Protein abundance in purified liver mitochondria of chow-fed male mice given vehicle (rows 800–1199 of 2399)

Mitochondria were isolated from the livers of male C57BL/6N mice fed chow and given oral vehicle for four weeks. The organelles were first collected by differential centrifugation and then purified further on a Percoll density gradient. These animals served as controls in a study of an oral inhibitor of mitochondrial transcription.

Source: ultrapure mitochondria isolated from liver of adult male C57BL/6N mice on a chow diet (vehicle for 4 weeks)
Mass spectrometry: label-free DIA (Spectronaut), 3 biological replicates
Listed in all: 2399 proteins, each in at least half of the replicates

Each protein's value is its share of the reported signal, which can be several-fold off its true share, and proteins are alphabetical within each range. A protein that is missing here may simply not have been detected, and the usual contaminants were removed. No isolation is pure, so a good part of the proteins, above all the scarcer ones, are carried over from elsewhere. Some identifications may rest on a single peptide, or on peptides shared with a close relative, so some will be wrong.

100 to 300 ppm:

| gene name | protein | usual location |
| --- | --- | --- |
| Afg3l1 | Mitochondrial inner membrane m-AAA protease component AFG3L1 | mitochondrion |
| Akr1a1 | Aldo-keto reductase family 1 member A1 | cytoplasm and cytosol |
| Aldh1a1 | Aldehyde dehydrogenase 1A1 | cytoplasm and cytosol |
| Anp32a | Acidic leucine-rich nuclear phosphoprotein 32 family member A | nucleus and cytoplasm |
| Apmap | Adipocyte plasma membrane-associated protein | membrane |
| Asah1 | Acid ceramidase | lysosome and secreted |
| Asph | Aspartyl/asparaginyl beta-hydroxylase | endoplasmic reticulum and sarcoplasmic reticulum membrane |
| Bola1 | BolA-like protein 1 | mitochondrion |
| Bsg | Basigin | cell membrane and photoreceptor inner segment |
| Calu | Calumenin | endoplasmic reticulum and Golgi |
| Cbr1 | Carbonyl reductase [NADPH] 1 | cytoplasm |
| Cep170/Cep170b | Centrosomal protein of 170 kDa | cytoplasm and cytoskeleton |
| Cisd2 | CDGSH iron-sulfur domain-containing protein 2 | endoplasmic reticulum and mitochondrion |
| Cox15 | Heme A synthase COX15 | mitochondrion |
| Cox20 | Cytochrome c oxidase assembly protein COX20, mitochondrial | mitochondrion |
| Cyp3a25 | Cytochrome P450 3A25 | endoplasmic reticulum and microsome membrane |
| Cyp4f14 | Leukotriene-B4 omega-hydroxylase 3 | endoplasmic reticulum and microsome membrane |
| Derl1 | Derlin-1 | endoplasmic reticulum |
| Dmac1 | Distal membrane-arm assembly complex protein 1 | mitochondrion |
| Dpp7 | Dipeptidyl peptidase 2 | lysosome and cytoplasmic vesicle |
| Elovl2 | Very long chain fatty acid elongase 2 | endoplasmic reticulum |
| Emc1 | ER membrane protein complex subunit 1 | endoplasmic reticulum |
| Emc2 | ER membrane protein complex subunit 2 | endoplasmic reticulum |
| Entpd5 | Ectonucleoside triphosphate diphosphohydrolase 5 | endoplasmic reticulum and secreted |
| Faf2 | FAS-associated factor 2 | cytoplasm and lipid droplet |
| Fau | Ubiquitin-like FUBI-ribosomal protein eS30 fusion protein | nucleus and cytoplasm |
| Flad1 | FAD synthase | cytoplasm |
| Ftl1 | Ferritin |  |
| Gadd45gip1 | Large ribosomal subunit protein mL64 | mitochondrion and nucleus |
| Ggcx | Vitamin K-dependent gamma-carboxylase | endoplasmic reticulum |
| Gm2a | Ganglioside GM2 activator | lysosome |
| Gnmt | Glycine N-methyltransferase | cytoplasm |
| Gpam | Glycerol-3-phosphate acyltransferase 1, mitochondrial | mitochondrion |
| Grn | Progranulin | secreted and lysosome |
| Isoc2b | Isochorismatase domain-containing protein 2B | cytoplasm and nucleus |
| Iyd | Iodotyrosine deiodinase 1 | cell membrane and cytoplasmic vesicle membrane |
| Krt8 | Keratin, type II cytoskeletal 8 | cytoplasm and nucleus |
| Lars2 | Probable leucine--tRNA ligase, mitochondrial | mitochondrion |
| Magt1 | Dolichyl-diphosphooligosaccharide--protein glycosyltransferase subunit MAGT1 | cell membrane and endoplasmic reticulum |
| Mif | Macrophage migration inhibitory factor | secreted and cytoplasm |
| Mrpl24 | Large ribosomal subunit protein uL24m | mitochondrion |
| Mrpl45 | Large ribosomal subunit protein mL45 | mitochondrion |
| Mrpl50 | Large ribosomal subunit protein mL50 | mitochondrion |
| Mrps15 | Small ribosomal subunit protein uS15m | mitochondrion |
| Mrps16 | Small ribosomal subunit protein bS16m | mitochondrion |
| Mrps2 | Small ribosomal subunit protein uS2m | mitochondrion |
| Mrps22 | Small ribosomal subunit protein mS22 | mitochondrion |
| Mrps23 | Small ribosomal subunit protein mS23 | mitochondrion |
| Mrps30 | Large ribosomal subunit protein mL65 | mitochondrion |
| Mtco1 | Cytochrome c oxidase subunit 1 | mitochondrion |
| Ndufaf4 | NADH dehydrogenase [ubiquinone] 1 alpha subcomplex assembly factor 4 | mitochondrion and membrane |
| Nucb1 | Nucleobindin-1 | Golgi and cytoplasm |
| Nudt8 | Mitochondrial coenzyme A diphosphatase NUDT8 | mitochondrion |
| Oxsm | 3-oxoacyl-[acyl-carrier-protein] synthase, mitochondrial | mitochondrion |
| Pbld1 | Phenazine biosynthesis-like domain-containing protein 1 |  |
| Pcbp1 | Poly(rC)-binding protein 1 | nucleus and cytoplasm |
| Pex1 | Peroxisomal ATPase PEX1 | cytoplasm and cytosol |
| Pgam5 | Serine/threonine-protein phosphatase PGAM5, mitochondrial | mitochondrion |
| Pon3 | Serum paraoxonase/lactonase 3 | secreted and extracellular space |
| Ppt1 | Palmitoyl-protein thioesterase 1 | lysosome and secreted |
| Ptpmt1 | Phosphatidylglycerophosphatase and protein-tyrosine phosphatase 1 | mitochondrion |
| Pxdn | Peroxidasin homolog | secreted and extracellular space |
| Rab1a | Ras-related protein Rab-1A | Golgi and endoplasmic reticulum |
| Rdh11 | Retinol dehydrogenase 11 | endoplasmic reticulum |
| Rps27l | Small ribosomal subunit protein eS27-like |  |
| Sacm1l | Phosphatidylinositol-3-phosphatase SAC1 | endoplasmic reticulum and Golgi |
| Sco1 | Protein SCO1 homolog, mitochondrial | mitochondrion |
| Sdhaf4 | Succinate dehydrogenase assembly factor 4, mitochondrial | mitochondrion |
| Sdhd | Succinate dehydrogenase [ubiquinone] cytochrome b small subunit, mitochondrial | mitochondrion |
| Sec14l4 | SEC14-like protein 4 |  |
| Sec22b | Vesicle-trafficking protein SEC22b | endoplasmic reticulum and Golgi |
| Selenbp2 | Selenium-binding protein 2 | nucleus and cytoplasm |
| Slc25a23 | Mitochondrial adenyl nucleotide antiporter SLC25A23 | mitochondrion |
| Slc2a2 | Solute carrier family 2, facilitated glucose transporter member 2 | cell membrane |
| Slc38a3 | Sodium-coupled neutral amino acid transporter 3 | cell membrane and basolateral cell membrane |
| Sord | Sorbitol dehydrogenase | mitochondrion and cell projection |
| Tdrd7 | Tudor domain-containing protein 7 | cytoplasm |
| Tha1 | L-threonine aldolase |  |
| Tmed5 | Transmembrane emp24 domain-containing protein 5 | endoplasmic reticulum and Golgi |
| Tmed9 | Transmembrane emp24 domain-containing protein 9 | endoplasmic reticulum and Golgi |
| Tmem11 | Transmembrane protein 11, mitochondrial | mitochondrion |
| Tubb5 | Tubulin beta-5 chain | cytoplasm and cytoskeleton |
| Ugp2 | UTP--glucose-1-phosphate uridylyltransferase | cytoplasm |
| Uqcc4 | Ubiquinol-cytochrome c reductase complex assembly factor 4 | mitochondrion |
| Xpnpep3 | Xaa-Pro aminopeptidase 3 | mitochondrion and cytoplasm |
| Yme1l1 | ATP-dependent zinc metalloprotease YME1L1 | mitochondrion |

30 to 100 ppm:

| gene | protein | usual location |
| --- | --- | --- |
| Abcb8 | Mitochondrial potassium channel ATP-binding subunit | mitochondrion |
| Abcd1 | ATP-binding cassette sub-family D member 1 | peroxisome and mitochondrion |
| Abhd16a | Phosphatidylserine lipase ABHD16A | membrane |
| Acp5 | Tartrate-resistant acid phosphatase type 5 | lysosome |
| Actr2 | Actin-related protein 2 | cytoplasm and cytoskeleton |
| Adck5 | Uncharacterized aarF domain-containing protein kinase 5 |  |
| Afg1l | AFG1-like ATPase | mitochondrion |
| Agk | Acylglycerol kinase, mitochondrial | mitochondrion |
| Agpat2 | 1-acyl-sn-glycerol-3-phosphate acyltransferase beta | endoplasmic reticulum |
| Ahsg | Alpha-2-HS-glycoprotein | secreted |
| Akr1c14 | 3-alpha-hydroxysteroid dehydrogenase type 1 |  |
| Akr1c6 | Estradiol 17 beta-dehydrogenase 5 |  |
| Aldh1l1 | Cytosolic 10-formyltetrahydrofolate dehydrogenase | cytoplasm and cytosol |
| Aldoa | Fructose-bisphosphate aldolase A | cytoplasm and myofibril |
| Alg5 | Dolichyl-phosphate beta-glucosyltransferase | endoplasmic reticulum |
| Ap1m2 | AP-1 complex subunit mu-2 | Golgi and cytoplasmic vesicle |
| Apoa2 | Apolipoprotein A-II | secreted |
| Apob | Apolipoprotein B-100 | cytoplasm and secreted |
| Apoh | Beta-2-glycoprotein 1 | secreted |
| Arpc3 | Actin-related protein 2/3 complex subunit 3 | cytoplasm and cytoskeleton |
| Asgr1 | Asialoglycoprotein receptor 1 | membrane |
| Asl | Argininosuccinate lyase |  |
| Aspdh | Aspartate dehydrogenase domain-containing protein |  |
| Atl3 | Atlastin-3 | endoplasmic reticulum |
| Atp13a1 | Endoplasmic reticulum transmembrane helix translocase | endoplasmic reticulum |
| Aurkaip1 | Small ribosomal subunit protein mS38 | mitochondrion and nucleus |
| Bcs1l | Mitochondrial chaperone BCS1 | mitochondrion |
| Bri3bp | BRI3-binding protein | mitochondrion |
| C4b | Complement C4-B | secreted and cell surface |
| Ccdc51 | Mitochondrial potassium channel | mitochondrion |
| Ccdc90b | Coiled-coil domain-containing protein 90B, mitochondrial | mitochondrion |
| Cct7 | T-complex protein 1 subunit eta | cytoplasm |
| Cdk5rap3 | CDK5 regulatory subunit-associated protein 3 | endoplasmic reticulum and cytoplasm |
| Chchd1 | Small ribosomal subunit protein mS37 | mitochondrion and nucleus |
| Chchd10 | Coiled-coil-helix-coiled-coil-helix domain-containing 10 |  |
| Chchd2 | Coiled-coil-helix-coiled-coil-helix domain-containing protein 2 | nucleus and mitochondrion |
| Cltc | Clathrin heavy chain 1 | cytoplasmic vesicle membrane and membrane |
| Cmbl | Carboxymethylenebutenolidase homolog | cytoplasm and cytosol |
| Cmc1 | COX assembly mitochondrial protein homolog | mitochondrion |
| Coa6 | Cytochrome c oxidase assembly factor 6 homolog | mitochondrion |
| Colgalt1 | Procollagen galactosyltransferase 1 | endoplasmic reticulum |
| Comtd1 | Catechol O-methyltransferase domain-containing protein 1 | membrane |
| Coq10a | Coenzyme Q10A |  |
| Coq4 | Ubiquinone biosynthesis protein COQ4 homolog, mitochondrial | mitochondrion |
| Coq5 | 2-methoxy-6-polyprenyl-1,4-benzoquinol methylase, mitochondrial | mitochondrion |
| Cox11 | Cytochrome c oxidase assembly protein COX11, mitochondrial | mitochondrion |
| Cox17 | Cytochrome c oxidase copper chaperone | mitochondrion and cytoplasm |
| Cox7a1 | Cytochrome c oxidase subunit 7A1, mitochondrial | mitochondrion |
| Cox7a2l | Cytochrome c oxidase subunit 7A2-like, mitochondrial | mitochondrion |
| Creld1 | Protein disulfide isomerase Creld1 | membrane |
| Creld2 | Protein disulfide isomerase Creld2 | endoplasmic reticulum |
| Ctsa | Lysosomal protective protein | lysosome |
| Ctsc | Dipeptidyl peptidase 1 | lysosome |
| Ctsl | Procathepsin L | lysosome and apical cell membrane |
| Cyp2c68 | Cytochrome P450, family 2, subfamily c, polypeptide 68 |  |
| Cyp51a1 | Lanosterol 14-alpha demethylase | endoplasmic reticulum and microsome membrane |
| Dap3 | Small ribosomal subunit protein mS29 | mitochondrion |
| Ddrgk1 | DDRGK domain-containing protein 1 | endoplasmic reticulum |
| Ddt | D-dopachrome decarboxylase | cytoplasm |
| Derl2 | Derlin-2 | endoplasmic reticulum |
| Dguok | Deoxyguanosine kinase, mitochondrial | mitochondrion and cytoplasm |
| Dhcr7 | 7-dehydrocholesterol reductase | endoplasmic reticulum |
| Dhodh | Dihydroorotate dehydrogenase (quinone), mitochondrial | mitochondrion |
| Dhrs7 | Dehydrogenase/reductase SDR family member 7 | endoplasmic reticulum |
| Dhrs7b | Dehydrogenase/reductase SDR family member 7B | endoplasmic reticulum |
| Diablo | Diablo IAP-binding mitochondrial protein | mitochondrion and cytoplasm |
| Dnaja1 | DnaJ homolog subfamily A member 1 | membrane and cytoplasm |
| Dnlz | DNL-type zinc finger protein | mitochondrion |
| Dpy19l1 | Protein C-mannosyl-transferase DPY19L1 | endoplasmic reticulum |
| Dynll2 | Dynein light chain 2, cytoplasmic | cytoplasm and cytoskeleton |
| Egfr | Epidermal growth factor receptor | cell membrane and endoplasmic reticulum |
| Ei24 | Etoposide-induced protein 2.4 | nucleus and cytoplasm |
| Elovl5 | Very long chain fatty acid elongase 5 | endoplasmic reticulum and cell projection |
| Emc4 | ER membrane protein complex subunit 4 | endoplasmic reticulum |
| Emc8 | ER membrane protein complex subunit 8 | endoplasmic reticulum |
| Eno1 | Alpha-enolase | cytoplasm and cell membrane |
| Erlin2 | Erlin-2 | endoplasmic reticulum |
| Fabp5 | Fatty acid-binding protein 5 | cytoplasm and nucleus |
| Fads1 | Acyl-CoA (8-3)-desaturase | endoplasmic reticulum and mitochondrion |
| Fads2 | Acyl-CoA 6-desaturase | endoplasmic reticulum |
| Fah | Fumarylacetoacetase |  |
| Fam210a | Protein FAM210A | membrane and mitochondrion |
| Fam210b | Protein FAM210B, mitochondrial | mitochondrion |
| Fasn | Fatty acid synthase | cytoplasm and melanosome |
| Fbp1 | Fructose-1,6-bisphosphatase 1 |  |
| Fdps | Farnesyl pyrophosphate synthase | cytoplasm |
| Fdx2 | Ferredoxin-2, mitochondrial | mitochondrion |
| Fgb | Fibrinogen beta chain | secreted |
| Fhit | Bis(5'-adenosyl)-triphosphatase | cytoplasm and nucleus |
| Fn1 | Fibronectin |  |
| Fndc3a | Fibronectin type-III domain-containing protein 3A | Golgi |
| G6pc1 | Glucose-6-phosphatase catalytic subunit 1 | endoplasmic reticulum |
| Gaa | Lysosomal alpha-glucosidase | lysosome |
| Gba1 | Lysosomal acid glucosylceramidase | lysosome |
| Gdi2 | Rab GDP dissociation inhibitor beta | cytoplasm and membrane |
| Gfm2 | Ribosome-releasing factor 2, mitochondrial | mitochondrion |
| Glul | Glutamine synthetase | cytoplasm and cytosol |
| Gpx4 | Phospholipid hydroperoxide glutathione peroxidase GPX4 | mitochondrion and cytoplasm |
| Gucy2g | Guanylate cyclase 2G | cell membrane |
| Gusb | Beta-glucuronidase | lysosome and endoplasmic reticulum |
| H1-4 | Histone H1.4 | nucleus and chromosome |
| H2-Q10 | H-2 class I histocompatibility antigen, Q10 alpha chain | membrane |
| H3-5/H3c1/H3c2/… | Histone H3.3C | nucleus and chromosome |
| H4c1 | Histone H4 | nucleus and chromosome |
| Haao | 3-hydroxyanthranilate 3,4-dioxygenase | cytoplasm and cytosol |
| Hacd2 | Very-long-chain (3R)-3-hydroxyacyl-CoA dehydratase 2 | endoplasmic reticulum |
| Hacd3 | Very-long-chain (3R)-3-hydroxyacyl-CoA dehydratase 3 | endoplasmic reticulum |
| Hars2 | Histidine--tRNA ligase, mitochondrial | mitochondrion |
| Hccs | Holocytochrome c-type synthase | mitochondrion and membrane |
| Higd1a | HIG1 domain family member 1A, mitochondrial | mitochondrion |
| Hnrnpk | Heterogeneous nuclear ribonucleoprotein K | cytoplasm and nucleus |
| Hp | Haptoglobin | secreted |
| Hrg | Histidine-rich glycoprotein | secreted |
| Hsd17b11 | Estradiol 17-beta-dehydrogenase 11 | endoplasmic reticulum and lipid droplet |
| Hsd3b7 | 3 beta-hydroxysteroid dehydrogenase type 7 | endoplasmic reticulum |
| Iah1 | Isoamyl acetate-hydrolyzing esterase 1 homolog |  |
| Iba57 | Iron-sulfur cluster assembly factor IBA57, mitochondrial | mitochondrion |
| Ide | Insulin-degrading enzyme |  |
| Idi1 | Isopentenyl-diphosphate Delta-isomerase 1 | peroxisome |
| Igha | Immunoglobulin heavy constant alpha |  |
| Inhca | Inhibitor of carbonic anhydrase | secreted |
| Kng1 | Kininogen-1 | secreted and extracellular space |
| Krt18 | Keratin, type I cytoskeletal 18 | nucleus and cytoplasm |
| Lamp1 | Lysosome-associated membrane glycoprotein 1 | lysosome and endosome membrane |
| Letmd1 | LETM1 domain-containing protein 1 | mitochondrion and nucleus |
| Lias | Lipoyl synthase, mitochondrial | mitochondrion |
| Lipa | Lysosomal acid lipase/cholesteryl ester hydrolase | lysosome |
| Lipt1 | Lipoyl amidotransferase LIPT1, mitochondrial | mitochondrion |
| Lmf1 | Lipase maturation factor 1 | endoplasmic reticulum |
| Lpcat3 | Lysophospholipid acyltransferase 5 | endoplasmic reticulum |
| Lrpap1 | Alpha-2-macroglobulin receptor-associated protein | rough endoplasmic reticulum lumen and endoplasmic reticulum |
| Lypla2 | Acyl-protein thioesterase 2 | cytoplasm |
| Man1a1 | Mannosyl-oligosaccharide 1,2-alpha-mannosidase IA | Golgi |
| Man2a1 | Alpha-mannosidase 2 | Golgi |
| Man2b1 | Lysosomal alpha-mannosidase | lysosome |
| Manba | Beta-mannosidase | lysosome |
| Mat1a | S-adenosylmethionine synthase isoform type-1 |  |
| Mbl1 | Mannose-binding protein A | secreted |
| Mcfd2 | Multiple coagulation factor deficiency protein 2 homolog | endoplasmic reticulum and Golgi |
| Me1 | NADP-dependent malic enzyme | cytoplasm |
| Mettl26 | Methyltransferase-like 26 |  |
| Mff | Mitochondrial fission factor | mitochondrion and peroxisome |
| Mfn2 | Mitofusin-2 | mitochondrion |
| Mia2 | Melanoma inhibitory activity protein 2 | endoplasmic reticulum |
| Mia3 | Transport and Golgi organization protein 1 homolog | endoplasmic reticulum |
| Micos10 | MICOS complex subunit Mic10 | mitochondrion |
| Miga2 | Mitoguardin 2 | mitochondrion |
| Mipep | Mitochondrial intermediate peptidase | mitochondrion |
| Mrpl1 | Large ribosomal subunit protein uL1m | mitochondrion |
| Mrpl11 | Large ribosomal subunit protein uL11m | mitochondrion |
| Mrpl14 | Large ribosomal subunit protein uL14m | mitochondrion |
| Mrpl15 | Large ribosomal subunit protein uL15m | mitochondrion |
| Mrpl18 | Large ribosomal subunit protein uL18m | mitochondrion |
| Mrpl19 | Large ribosomal subunit protein bL19m | mitochondrion |
| Mrpl2 | Large ribosomal subunit protein uL2m | mitochondrion |
| Mrpl21 | Large ribosomal subunit protein bL21m | mitochondrion |
| Mrpl22 | Large ribosomal subunit protein uL22m | mitochondrion |
| Mrpl27 | Large ribosomal subunit protein bL27m | mitochondrion |
| Mrpl28 | Large ribosomal subunit protein bL28m | mitochondrion |
| Mrpl3 | Large ribosomal subunit protein uL3m | mitochondrion |
| Mrpl32 | Large ribosomal subunit protein bL32m | mitochondrion |
| Mrpl34 | Large ribosomal subunit protein bL34m | mitochondrion |
| Mrpl38 | Large ribosomal subunit protein mL38 | mitochondrion |
| Mrpl39 | Large ribosomal subunit protein mL39 | mitochondrion |
| Mrpl4 | Large ribosomal subunit protein uL4m | mitochondrion |
| Mrpl40 | Large ribosomal subunit protein mL40 | mitochondrion |
| Mrpl41 | Large ribosomal subunit protein mL41 | mitochondrion |
| Mrpl44 | Large ribosomal subunit protein mL44 | mitochondrion |
| Mrpl46 | Large ribosomal subunit protein mL46 | mitochondrion |
| Mrpl47 | Large ribosomal subunit protein uL29m | mitochondrion |
| Mrpl53 | Large ribosomal subunit protein mL53 | mitochondrion |
| Mrpl58 | Large ribosomal subunit protein mL62 | mitochondrion |
| Mrps10 | Small ribosomal subunit protein uS10m | mitochondrion |
| Mrps12 | Small ribosomal subunit protein uS12m | mitochondrion |
| Mrps18a | Large ribosomal subunit protein mL66 | mitochondrion |
| Mrps21 | Small ribosomal subunit protein bS21m | mitochondrion |
| Mrps25 | Small ribosomal subunit protein mS25 | mitochondrion |
| Mrps26 | Small ribosomal subunit protein mS26 | mitochondrion |
| Mrps27 | Small ribosomal subunit protein mS27 | cytoplasm and mitochondrion |
| Mrps28 | Small ribosomal subunit protein bS1m | mitochondrion |
| Mrps31 | Small ribosomal subunit protein mS31 | mitochondrion |
| Mrps33 | Small ribosomal subunit protein mS33 | mitochondrion |
| Mrps35 | Small ribosomal subunit protein mS35 | mitochondrion |
| Mrps6 | Small ribosomal subunit protein bS6m | mitochondrion |
| Mrps7 | Small ribosomal subunit protein uS7m | mitochondrion |
| Mrps9 | Small ribosomal subunit protein uS9m | mitochondrion |
| Mtfp1 | Mitochondrial fission process protein 1 | mitochondrion |
| Mtfr1l | Mitochondrial fission regulator 1-like | mitochondrion |
| Mthfs | 5-formyltetrahydrofolate cyclo-ligase | cytoplasm |
| Mtif2 | Translation initiation factor IF-2, mitochondrial | mitochondrion |
| Mtnd5 | NADH-ubiquinone oxidoreductase chain 5 | mitochondrion |
| Mtres1 | Mitochondrial transcription rescue factor 1 | mitochondrion |
| Mydgf | Myeloid-derived growth factor | secreted and endoplasmic reticulum |
| Myl12b | Myosin regulatory light chain 12B |  |
| Naga | Alpha-N-acetylgalactosaminidase | lysosome |
| Nars2 | Asparaginyl-tRNA synthetase | mitochondrion |
| Nat8f5 | Probable N-acetyltransferase family 8 member 5 | membrane |
| Ndufa11 | NADH dehydrogenase [ubiquinone] 1 alpha subcomplex subunit 11 | mitochondrion |
| Ndufa3 | NADH dehydrogenase [ubiquinone] 1 alpha subcomplex subunit 3 | mitochondrion |
| Ndufaf3 | NADH dehydrogenase [ubiquinone] 1 alpha subcomplex assembly factor 3 | nucleus and mitochondrion |
| Nipsnap2 | Protein NipSnap homolog 2 | mitochondrion and cytoplasm |
| Nln | Neurolysin, mitochondrial | mitochondrion and cytoplasm |
| Nlrx1 | NLR family member X1 | mitochondrion |
| Nme3 | Nucleoside diphosphate kinase 3 | mitochondrion and cytoplasm |
| Npc2 | NPC intracellular cholesterol transporter 2 | secreted and endoplasmic reticulum |
| Nsdhl | Sterol-4-alpha-carboxylate 3-dehydrogenase, decarboxylating | endoplasmic reticulum and lipid droplet |
| Nubpl | Iron-sulfur cluster transfer protein NUBPL | mitochondrion |
| Pa2g4 | Proliferation-associated protein 2G4 | cytoplasm and nucleus |
| Pah | Phenylalanine-4-hydroxylase |  |
| Paqr9 | Membrane progesterone receptor epsilon | cell membrane |
| Pcyox1 | Prenylcysteine oxidase 1 | lysosome |
| Pdk1 | [Pyruvate dehydrogenase (acetyl-transferring)] kinase isozyme 1, mitochondrial | mitochondrion |
| Pdp2 | [Pyruvate dehydrogenase [acetyl-transferring]]-phosphatase 2, mitochondrial | mitochondrion |
| Pdzk1 | Na(+)/H(+) exchange regulatory cofactor NHE-RF3 | membrane and cell membrane |
| Pex12 | Peroxisome assembly protein 12 | peroxisome |
| Pex13 | Peroxisomal membrane protein PEX13 | peroxisome |
| Pex5 | Peroxisomal targeting signal 1 receptor | cytoplasm and cytosol |
| Pigbos1 | Pigb opposite strand 1 |  |
| Pisd | Phosphatidylserine decarboxylase proenzyme, mitochondrial | mitochondrion and cytoplasm |
| Pla2g12b | Group XIIB secretory phospholipase A2-like protein | secreted |
| Plbd1 | Phospholipase B-like 1 | lysosome |
| Pld4 | 5'-3' exonuclease PLD4 | endoplasmic reticulum and Golgi |
| Plg | Plasminogen | secreted |
| Pnkd | Probable thioesterase PNKD | cell membrane and mitochondrion |
| Pnpo | Pyridoxine-5'-phosphate oxidase |  |
| Pon2 | Serum paraoxonase/arylesterase 2 | membrane |
| Ppm1k | Protein phosphatase Mn(2+)-dependent 1K | mitochondrion |
| Pxmp4 | Peroxisomal membrane protein 4 | peroxisome |
| Pygl | Glycogen phosphorylase, liver form | cytoplasm and cytosol |
| Pyurf | Protein preY, mitochondrial | mitochondrion |
| Rab18 | Ras-related protein Rab-18 | endoplasmic reticulum and Golgi |
| Rab24 | Ras-related protein Rab-24 | cytoplasm and cytosol |
| Rab2a | Ras-related protein Rab-2A | endoplasmic reticulum and melanosome |
| Rab5a | Ras-related protein Rab-5A | cell membrane and early endosome membrane |
| Rab5b | Ras-related protein Rab-5B | cell membrane and early endosome membrane |
| Rac1 | Ras-related C3 botulinum toxin substrate 1 | cell membrane and melanosome |
| Rap1b | Ras-related protein Rap-1b | cell membrane and cytoplasm |
| Rars2 | Probable arginine--tRNA ligase, mitochondrial | mitochondrion |
| Rbp4 | Retinol-binding protein 4 | secreted |
| Rdh13 | Retinol dehydrogenase 13 | mitochondrion |
| Rdh14 | Retinol dehydrogenase 14 |  |
| Rexo2 | Oligoribonuclease, mitochondrial | mitochondrion and cytoplasm |
| Rhot2 | Mitochondrial Rho GTPase 2 | mitochondrion |
| Rmnd1 | Required for meiotic nuclear division protein 1 homolog | mitochondrion |
| Romo1 | Reactive oxygen species modulator 1 | mitochondrion |
| Rpl5 | Large ribosomal subunit protein uL18 | cytoplasm and nucleus |
| Rps14 | Small ribosomal subunit protein uS11 | cytoplasm and nucleus |
| Rps15a | Small ribosomal subunit protein uS8 | cytoplasm and nucleus |
| Rps18 | Small ribosomal subunit protein uS13 | cytoplasm |
| Rps2 | Small ribosomal subunit protein uS5 | cytoplasm and nucleus |
| Rps25 | Small ribosomal subunit protein eS25 | cytoplasm |
| Rps26 | Small ribosomal subunit protein eS26 | cytoplasm and cytosol |
| Rps3 | Small ribosomal subunit protein uS3 | cytoplasm and nucleus |
| Rps4x | Small ribosomal subunit protein eS4 | cytoplasm and nucleus |
| Rpusd3 | Mitochondrial mRNA pseudouridine synthase Rpusd3 | mitochondrion |
| Sar1b | Small COPII coat GTPase SAR1B | endoplasmic reticulum and Golgi |
| Sars2 | Serine--tRNA ligase, mitochondrial | mitochondrion |
| Scarb1 | Scavenger receptor class B member 1 | cell membrane and membrane |
| Sco2 | Protein SCO2 homolog, mitochondrial | mitochondrion |
| Scpep1 | Retinoid-inducible serine carboxypeptidase | secreted |
| Sdf2l1 | Stromal cell-derived factor 2-like protein 1 | endoplasmic reticulum |
| Sdhaf2 | Succinate dehydrogenase assembly factor 2, mitochondrial | mitochondrion |
| Sec11a | Signal peptidase complex catalytic subunit SEC11A | endoplasmic reticulum |
| Sec14l2 | SEC14-like protein 2 | cytoplasm and nucleus |
| Sec62 | Translocation protein SEC62 | endoplasmic reticulum |
| Selenoo | Protein adenylyltransferase SelO, mitochondrial | mitochondrion |
| Serhl | Serine hydrolase-like protein | cytoplasm and perinuclear region |
| Serpina1e | Alpha-1-antitrypsin 1-5 | secreted |
| Sgpl1 | Sphingosine-1-phosphate lyase 1 | endoplasmic reticulum |
| Slc25a16 | Solute carrier family 25 member 16 | mitochondrion |
| Slc25a25 | Mitochondrial adenyl nucleotide antiporter SLC25A25 | mitochondrion |
| Slc25a46 | Mitochondrial outer membrane protein SLC25A46 | mitochondrion |
| Slc39a7 | Zinc transporter SLC39A7 | endoplasmic reticulum and Golgi |
| Slc67a1 | Solute carrier family 22 member 18 | apical cell membrane |
| Smim20 | Small integral membrane protein 20 | mitochondrion and secreted |
| Spg7 | Mitochondrial inner membrane m-AAA protease component paraplegin | mitochondrion |
| Spryd4 | SPRY domain-containing protein 4 |  |
| Sptbn2 | Spectrin beta chain |  |
| Stim1 | Stromal interaction molecule 1 | cell membrane and endoplasmic reticulum |
| Stom | Stomatin | cell membrane and cytoplasm |
| Stt3b | Dolichyl-diphosphooligosaccharide--protein glycosyltransferase subunit STT3B | endoplasmic reticulum |
| Supv3l1 | ATP-dependent RNA helicase SUPV3L1, mitochondrial | nucleus and mitochondrion |
| Surf1 | Surfeit locus protein 1 | mitochondrion |
| Tars2 | Threonine--tRNA ligase, mitochondrial | mitochondrion |
| Tbl2 | Transducin beta-like protein 2 |  |
| Tbrg4 | FAST kinase domain-containing protein 4 | mitochondrion |
| Timm22 | Mitochondrial import inner membrane translocase subunit Tim22 | mitochondrion |
| Timmdc1 | Complex I assembly factor TIMMDC1, mitochondrial | mitochondrion |
| Tm7sf2 | Delta(14)-sterol reductase TM7SF2 | endoplasmic reticulum and microsome membrane |
| Tm9sf3 | Transmembrane 9 superfamily member 3 | membrane |
| Tmed2 | Transmembrane emp24 domain-containing protein 2 | cytoplasmic vesicle membrane and cytoplasmic vesicle |
| Tmed4 | Transmembrane emp24 domain-containing protein 4 | endoplasmic reticulum |
| Tmem109 | Voltage-gated monoatomic cation channel TMEM109 | nucleus and endoplasmic reticulum |
| Tmem186 | Transmembrane protein 186 | mitochondrion |
| Tmem258 | Dolichyl-diphosphooligosaccharide--protein glycosyltransferase subunit TMEM258 | membrane and endoplasmic reticulum |
| Tmem30a | Cell cycle control protein 50A | membrane and cell membrane |
| Tmlhe | Trimethyllysine dioxygenase, mitochondrial | mitochondrion |
| Tmx1 | Thioredoxin-related transmembrane protein 1 | endoplasmic reticulum and mitochondrion |
| Tomm20 | Mitochondrial import receptor subunit TOM20 homolog | mitochondrion |
| Tomm7 | Mitochondrial import receptor subunit TOM7 homolog | mitochondrion |
| Tor1aip2 | Torsin-1A-interacting protein 2 | endoplasmic reticulum and nucleus |
| Tpi1 | Triosephosphate isomerase | cytoplasm |
| Tpx2 | Targeting protein for Xklp2 | nucleus and cytoplasm |
| Trmt10c | tRNA methyltransferase 10 homolog C | mitochondrion |
| Tstd3 | Thiosulfate sulfurtransferase/rhodanese-like domain-containing protein 3 |  |
| Tuba4a | Tubulin alpha-4A chain | cytoplasm and cytoskeleton |
| Txndc12 | Thioredoxin domain-containing protein 12 | endoplasmic reticulum |
| Ubxn4 | UBX domain-containing protein 4 |  |
| Ufl1 | E3 UFM1-protein ligase 1 | endoplasmic reticulum and cytoplasm |
| Ufm1 | Ubiquitin-fold modifier 1 | nucleus and cytoplasm |
| Uroc1 | Urocanate hydratase |  |
| Vcl | Vinculin | cell membrane and cell junction |
| Vma21 | Vacuolar ATPase assembly integral membrane protein Vma21 | endoplasmic reticulum and cytoplasmic vesicle |
| Vtn | Vitronectin | secreted and extracellular space |